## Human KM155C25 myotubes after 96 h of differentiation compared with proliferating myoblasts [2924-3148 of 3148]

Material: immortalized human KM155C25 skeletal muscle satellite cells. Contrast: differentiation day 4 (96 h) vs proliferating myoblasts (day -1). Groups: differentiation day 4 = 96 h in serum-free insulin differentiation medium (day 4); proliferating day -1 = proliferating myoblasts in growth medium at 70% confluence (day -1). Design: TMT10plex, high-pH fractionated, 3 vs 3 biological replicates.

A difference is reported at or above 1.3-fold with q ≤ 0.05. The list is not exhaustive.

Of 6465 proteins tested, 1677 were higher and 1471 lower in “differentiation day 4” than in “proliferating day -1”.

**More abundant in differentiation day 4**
ARSB, Arylsulfatase B; 1.3×
DDOST, Dolichyl-diphosphooligosaccharide--protein glycosyltransferase 48 kDa subunit; 1.3×
MLX, Max-like protein X; 1.3×
UBE2G1, Ubiquitin-conjugating enzyme E2 G1; 1.3×
DERL1, Derlin-1; 1.3×
SLC16A1, Monocarboxylate transporter 1; 1.3×
ATG4B, Cysteine protease ATG4B; 1.3×
SARM1, NAD(+) hydrolase SARM1; 1.3×
STRIP1, Striatin-interacting protein 1; 1.3×
NSF, Vesicle-fusing ATPase; 1.3×
LIMK1, LIM domain kinase 1; 1.3×
ZFYVE16, Zinc finger FYVE domain-containing protein 16; 1.3×
RAB23, Ras-related protein Rab-23; 1.3×
FAM98A, Protein FAM98A; 1.3×
TSPO, Translocator protein; 1.3×
MFF, Mitochondrial fission factor; 1.3×
PDIA5, Protein disulfide-isomerase A5; 1.3×
PLEKHF1, Pleckstrin homology domain-containing family F member 1; 1.3×
RFTN1, Raftlin; 1.3×
NDUFAF2, NADH dehydrogenase [ubiquinone] 1 alpha subcomplex assembly factor 2; 1.3×
CCDC124, Coiled-coil domain-containing protein 124; 1.3×
HTRA1, Serine protease HTRA1; 1.3×
PLPP7, Inactive phospholipid phosphatase 7; 1.3×
NEK9, Serine/threonine-protein kinase Nek9; 1.3×
SGTB, Small glutamine-rich tetratricopeptide repeat-containing protein beta; 1.3×
RP9, Retinitis pigmentosa 9 protein; 1.3×
PLXNA3, Plexin-A3; 1.3×
SAR1B, Small COPII coat GTPase SAR1B; 1.3×
VPS37C, Vacuolar protein sorting-associated protein 37C; 1.3×
GGA1, ADP-ribosylation factor-binding protein GGA1; 1.3×
PTRH2, Peptidyl-tRNA hydrolase 2, mitochondrial; 1.3×
MICOS13, MICOS complex subunit MIC13; 1.3×
BAG6, Large proline-rich protein BAG6; 1.3×
PSMG4, Proteasome assembly chaperone 4; 1.3×
SPTAN1, Spectrin alpha chain, non-erythrocytic 1; 1.3×
SEC16A, Protein transport protein Sec16A; 1.3×
PSMC5, 26S proteasome regulatory subunit 8; 1.3×
PSMD1, 26S proteasome non-ATPase regulatory subunit 1; 1.3×
IFT140, Intraflagellar transport protein 140 homolog; 1.3×
AGPAT1, 1-acyl-sn-glycerol-3-phosphate acyltransferase alpha; 1.3×
UBR4, E3 ubiquitin-protein ligase UBR4; 1.3×
TRMT10C, tRNA methyltransferase 10 homolog C; 1.3×
RANBP3, Ran-binding protein 3; 1.3×
PSMB3, Proteasome subunit beta type-3; 1.3×
ZBTB8OS, Protein archease; 1.3×
PLBD2, Putative phospholipase B-like 2; 1.3×
SLC3A2, Amino acid transporter heavy chain SLC3A2; 1.3×
SLC44A1, Choline transporter-like protein 1; 1.3×
LAP3, Cytosol aminopeptidase; 1.3×
AUH, Methylglutaconyl-CoA hydratase, mitochondrial; 1.3×
CLEC16A, Protein CLEC16A; 1.3×
KRI1, Protein KRI1 homolog; 1.3×
WDR3, WD repeat-containing protein 3; 1.3×
AGFG1, Arf-GAP domain and FG repeat-containing protein 1; 1.3×
MVP, Major vault protein; 1.3×
DYNC1I2, Cytoplasmic dynein 1 intermediate chain 2; 1.3×
LMCD1, LIM and cysteine-rich domains protein 1; 1.3×
RALGAPB, Ral GTPase-activating protein subunit beta; 1.3×
SOX8, Transcription factor SOX-8; 1.3×
ARIH1, E3 ubiquitin-protein ligase ARIH1; 1.3×
MRPS22, Small ribosomal subunit protein mS22; 1.3×
OSTM1, Osteopetrosis-associated transmembrane protein 1; 1.3×
ARK2N, Protein ARK2N; 1.3×
USP47, Ubiquitin carboxyl-terminal hydrolase 47; 1.3×
CMTM3, CKLF-like MARVEL transmembrane domain-containing protein 3; 1.3×
SDHA, Succinate dehydrogenase [ubiquinone] flavoprotein subunit, mitochondrial; 1.3×
FBXL12, F-box/LRR-repeat protein 12; 1.3×
CTNND1, Catenin delta-1; 1.3×
ATAD1, Outer mitochondrial transmembrane helix translocase; 1.3×
DST, Dystonin; 1.3×
ATPAF2, ATP synthase mitochondrial F1 complex assembly factor 2; 1.3×
LETM1, Mitochondrial proton/calcium exchanger protein; 1.3×
AKAP13, A-kinase anchor protein 13; 1.3×
COG4, Conserved oligomeric Golgi complex subunit 4; 1.3×
TP53RK, EKC/KEOPS complex subunit TP53RK; 1.3×
DNAJA3, DnaJ homolog subfamily A member 3, mitochondrial; 1.3×
EHD2, EH domain-containing protein 2; 1.3×
MIB2, E3 ubiquitin-protein ligase MIB2; 1.3×
DOCK11, Dedicator of cytokinesis protein 11; 1.3×
SEC13, Protein SEC13 homolog; 1.3×
RPF2, Ribosome production factor 2 homolog; 1.3×
MAPK9, Mitogen-activated protein kinase 9; 1.3×
VPS39, Vam6/Vps39-like protein; 1.3×
TCEAL1, Transcription elongation factor A protein-like 1; 1.3×
PDAP1, 28 kDa heat- and acid-stable phosphoprotein; 1.3×
LRPPRC, Leucine-rich PPR motif-containing protein, mitochondrial; 1.3×
DPH5, Diphthine methyl ester synthase; 1.3×
NUDT2, Bis(5'-nucleosyl)-tetraphosphatase [asymmetrical]; 1.3×
RTCB, RNA-splicing ligase RtcB homolog; 1.3×
GPAA1, GPI-anchor transamidase component GPAA1; 1.3×
GPHN, Gephyrin; 1.3×
ACY1, Aminoacylase-1; 1.3×
MMAA, Methylmalonic aciduria type A protein, mitochondrial; 1.3×
PSMA6, Proteasome subunit alpha type-6; 1.3×
PPP1R7, Protein phosphatase 1 regulatory subunit 7; 1.3×
LARP1B, La-related protein 1B; 1.3×
RRAS, Ras-related protein R-Ras; 1.3×
SACS, Sacsin; 1.3×
ABCF3, ATP-binding cassette sub-family F member 3; 1.3×
PTEN, Phosphatidylinositol 3,4,5-trisphosphate 3-phosphatase and dual-specificity protein phosphatase PTEN; 1.3×
TRPT1, tRNA 2'-phosphotransferase 1; 1.3×
VPS41, Vacuolar protein sorting-associated protein 41 homolog; 1.3×
EIF2B4, Translation initiation factor eIF2B subunit delta; 1.3×
XPO7, Exportin-7; 1.3×
MSRB2, Methionine-R-sulfoxide reductase B2, mitochondrial; 1.3×
RABGGTA, Geranylgeranyl transferase type-2 subunit alpha; 1.3×
NPC1, NPC intracellular cholesterol transporter 1; 1.3×
POLR2M, DNA-directed RNA polymerase II subunit GRINL1A; 1.3×
VPS13A, Intermembrane lipid transfer protein VPS13A; 1.3×
EDC4, Enhancer of mRNA-decapping protein 4; 1.3×
DNAJA2, DnaJ homolog subfamily A member 2; 1.3×
PSMD6, 26S proteasome non-ATPase regulatory subunit 6; 1.3×
NAA20, N-alpha-acetyltransferase 20; 1.3×
MYO1C, Unconventional myosin-Ic; 1.3×
SCARB2, Lysosome membrane protein 2; 1.3×
GDAP1, Ganglioside-induced differentiation-associated protein 1; 1.3×
TMEM223, Transmembrane protein 223; 1.3×
COX5A, Cytochrome c oxidase subunit 5A, mitochondrial; 1.3×
ANXA4, Annexin A4; 1.3×
ABRAXAS1, BRCA1-A complex subunit Abraxas 1; 1.3×
UBAC1, Ubiquitin-associated domain-containing protein 1; 1.3×
NRIP1, Nuclear receptor-interacting protein 1; 1.3×
GNB4, Guanine nucleotide-binding protein subunit beta-4; 1.3×
FAM241A, Uncharacterized protein FAM241A; 1.3×
CPNE2, Copine-2; 1.3×
COMT, Catechol O-methyltransferase; 1.3×
TOMM20, Mitochondrial import receptor subunit TOM20 homolog; 1.3×
HINT2, Adenosine 5'-monophosphoramidase HINT2; 1.3×
ADPRS, ADP-ribosylhydrolase ARH3; 1.3×
AARSD1, Alanyl-tRNA editing protein Aarsd1; 1.3×
PPP4R2, Serine/threonine-protein phosphatase 4 regulatory subunit 2; 1.3×
UPF3B, Regulator of nonsense transcripts 3B; 1.3×
THTPA, Thiamine-triphosphatase; 1.3×
ATP6V0A2, V-type proton ATPase 116 kDa subunit a 2; 1.3×
SMG8, Nonsense-mediated mRNA decay factor SMG8; 1.3×
SCFD1, Sec1 family domain-containing protein 1; 1.3×
GLUD1, Glutamate dehydrogenase 1, mitochondrial; 1.3×
EMC4, ER membrane protein complex subunit 4; 1.3×
MARS1, Methionine--tRNA ligase, cytoplasmic; 1.3×
DYNC1LI2, Cytoplasmic dynein 1 light intermediate chain 2; 1.3×
MACROH2A1, Core histone macro-H2A.1; 1.3×
PLCD1, 1-phosphatidylinositol 4,5-bisphosphate phosphodiesterase delta-1; 1.3×
EPHA4, Ephrin type-A receptor 4; 1.3×
PDP1, [Pyruvate dehydrogenase [acetyl-transferring]]-phosphatase 1, mitochondrial; 1.3×
NT5DC3, 5'-nucleotidase domain-containing protein 3; 1.3×
SIDT2, SID1 transmembrane family member 2; 1.3×
CYP2U1, Cytochrome P450 2U1; 1.3×
MIF, Macrophage migration inhibitory factor; 1.3×
PRKAR2A, cAMP-dependent protein kinase type II-alpha regulatory subunit; 1.3×
SMPD2, Sphingomyelin phosphodiesterase 2; 1.3×
ZCCHC8, Zinc finger CCHC domain-containing protein 8; 1.3×
MTM1, Myotubularin; 1.3×
BCLAF1, Bcl-2-associated transcription factor 1; 1.3×
LONP2, Lon protease homolog 2, peroxisomal; 1.3×
PCBP4, Poly(rC)-binding protein 4; 1.3×
SLC12A4, Solute carrier family 12 member 4; 1.3×
IDH3G, Isocitrate dehydrogenase [NAD] subunit gamma, mitochondrial; 1.3×
OXA1L, Mitochondrial inner membrane protein OXA1L; 1.3×
RCN2, Reticulocalbin-2; 1.3×
TECPR1, Tectonin beta-propeller repeat-containing protein 1; 1.3×
LAMP2, Lysosome-associated membrane glycoprotein 2; 1.3×
CNDP2, Cytosolic non-specific dipeptidase; 1.3×
ADSL, Adenylosuccinate lyase; 1.3×
ASB8, Ankyrin repeat and SOCS box protein 8; 1.3×
KPNA6, Importin subunit alpha-7; 1.3×
HSPA2, Heat shock-related 70 kDa protein 2; 1.3×
ZBTB18, Zinc finger and BTB domain-containing protein 18; 1.3×
OSBPL3, Oxysterol-binding protein-related protein 3; 1.3×
STOML2, Stomatin-like protein 2, mitochondrial; 1.3×
RMDN1, Regulator of microtubule dynamics protein 1; 1.3×
EIF2S2, Eukaryotic translation initiation factor 2 subunit 2; 1.3×
YARS1, Tyrosine--tRNA ligase, cytoplasmic; 1.3×
RABEP1, Rab GTPase-binding effector protein 1; 1.3×
MAIP1, m-AAA protease-interacting protein 1, mitochondrial; 1.3×
ERCC4, DNA repair endonuclease XPF; 1.3×
MRPS7, Small ribosomal subunit protein uS7m; 1.3×
SELENOM, Selenoprotein M; 1.3×
INF2, Inverted formin-2; 1.3×
UBL4A, Ubiquitin-like protein 4A; 1.3×
NDUFA8, NADH dehydrogenase [ubiquinone] 1 alpha subcomplex subunit 8; 1.3×
RAB4B, Ras-related protein Rab-4B; 1.3×
PREB, Guanine nucleotide-exchange factor SEC12; 1.3×
SUCLG1, Succinate--CoA ligase [ADP/GDP-forming] subunit alpha, mitochondrial; 1.3×
FARP2, FERM, ARHGEF and pleckstrin domain-containing protein 2; 1.3×
UBA52, Ubiquitin-ribosomal protein eL40 fusion protein; 1.3×
MTMR10, Myotubularin-related protein 10; 1.3×
HMG20A, High mobility group protein 20A; 1.3×
CTSD, Cathepsin D; 1.3×
SGSH, N-sulphoglucosamine sulphohydrolase; 1.3×
PHB1, Prohibitin 1; 1.3×
GON7, EKC/KEOPS complex subunit GON7; 1.3×
EXOC1, Exocyst complex component 1; 1.3×
MANF, Mesencephalic astrocyte-derived neurotrophic factor; 1.3×
PTDSS1, Phosphatidylserine synthase 1; 1.3×
GBF1, Golgi-specific brefeldin A-resistance guanine nucleotide exchange factor 1; 1.3×
HIPK3, Homeodomain-interacting protein kinase 3; 1.3×
TMEM115, Transmembrane protein 115; 1.3×
SLC4A2, Anion exchange protein 2; 1.3×
MRPS9, Small ribosomal subunit protein uS9m; 1.3×
ASNS, Asparagine synthetase [glutamine-hydrolyzing]; 1.3×
CROCC, Rootletin; 1.3×
PEX16, Peroxisomal membrane protein PEX16; 1.3×
VPS28, Vacuolar protein sorting-associated protein 28 homolog; 1.3×
SERBP1, SERPINE1 mRNA-binding protein 1; 1.3×
CNP, 2',3'-cyclic-nucleotide 3'-phosphodiesterase; 1.3×
GOLGA5, Golgin subfamily A member 5; 1.3×
MED7, Mediator of RNA polymerase II transcription subunit 7; 1.3×
PTPN23, Tyrosine-protein phosphatase non-receptor type 23; 1.3×
POLR3E, DNA-directed RNA polymerase III subunit RPC5; 1.3×
DPP8, Dipeptidyl peptidase 8; 1.3×
SLC25A51, Mitochondrial nicotinamide adenine dinucleotide transporter SLC25A51; 1.3×
ACACA, Acetyl-CoA carboxylase 1; 1.3×
PSMA1, Proteasome subunit alpha type-1; 1.3×
H1-10, Histone H1.10; 1.3×
ZFPL1, Zinc finger protein-like 1; 1.3×

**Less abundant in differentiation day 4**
SMC1A, Structural maintenance of chromosomes protein 1A; 1.3×
CASP6, Caspase-6; 1.3×
GBP1, Guanylate-binding protein 1; 1.3×
KDM3B, Lysine-specific demethylase 3B; 1.3×
ATXN2, Ataxin-2; 1.3×
RIOK2, Serine/threonine-protein kinase RIO2; 1.3×
CDC5L, Cell division cycle 5-like protein; 1.3×
CALCOCO2, Calcium-binding and coiled-coil domain-containing protein 2; 1.3×
OGFOD1, Prolyl 3-hydroxylase OGFOD1; 1.3×
EIF2D, Eukaryotic translation initiation factor 2D; 1.3×